**Drosophila melanogaster Lamin-B receptor (LBR)**

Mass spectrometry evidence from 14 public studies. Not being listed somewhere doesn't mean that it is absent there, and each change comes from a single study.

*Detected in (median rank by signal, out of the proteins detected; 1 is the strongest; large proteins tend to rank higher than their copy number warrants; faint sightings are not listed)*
- head; #1600 of 4600 (4 studies, 350 to 2500)
- S2R+ cells; #2400 of 4200 (1 study)
- testis; #3300 of 5700 (1 study)
- prepupa; #4200 of 6900 (1 study)

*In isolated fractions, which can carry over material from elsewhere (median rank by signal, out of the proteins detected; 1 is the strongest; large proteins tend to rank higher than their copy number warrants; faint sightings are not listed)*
- embryo, nuclear matrix; #20 of 1300 (1 study)
- Kc167 cells, nucleus; #180 of 3600 (1 study)
- embryo, nucleus; #460 of 3600 (1 study)
- L2-4 cells, final pellet; #490 of 3300 (1 study)

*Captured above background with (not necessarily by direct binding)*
- anti-GFP pull-downs from embryos of Drosophila melanogaster | ORC2-GFP pull-down vs Oregon R control pull-down | quantified only in ORC2-GFP (n=3)
- NeutrAvidin pull-downs of biotinylated proteins from fat body of non-ablated Drosophila melanogaster larvae, sampled at the 0 h time point | cytosolic V5-TurboID vs lacZ without TurboID | quantified only in cytosolic V5-TurboID (n=3)
- anti-FLAG pull-downs from Drosophila melanogaster OSCs expressing Shu-FLAG vs anti-FLAG pull-downs from Drosophila melanogaster OSCs expressing luciferase-FLAG | Shu-FLAG pull-down vs luciferase-FLAG pull-down | 2.2× (n=3)